## Ankyrin repeat and MYND domain-containing protein 2 (ANKMY2) in Bos taurus

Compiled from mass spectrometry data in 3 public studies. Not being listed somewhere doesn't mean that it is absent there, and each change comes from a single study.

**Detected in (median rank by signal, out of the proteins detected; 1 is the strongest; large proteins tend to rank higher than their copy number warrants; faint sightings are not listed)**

- myoblasts; #2900 of 4800 (1 study)
- arcuate nucleus; #2800 of 4300 (1 study)
- kidney; #3500 of 5200 (1 study)